Olfactomedin-like protein 3 (OLFML3), Gallus gallus

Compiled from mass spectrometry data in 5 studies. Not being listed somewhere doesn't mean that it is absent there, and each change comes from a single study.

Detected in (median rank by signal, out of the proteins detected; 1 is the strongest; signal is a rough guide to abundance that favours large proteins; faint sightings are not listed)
  egg vitelline membrane — #10 of 120 (1 study)
  blood plasma — #190 of 660 (1 study)
  bursa of Fabricius (Gallus gallus with Reticuloendotheliosis virus) — #3600 of 5600 (1 study)
  midbrain — #4000 of 5800 (1 study)
  brain — #4300 of 6300 (1 study)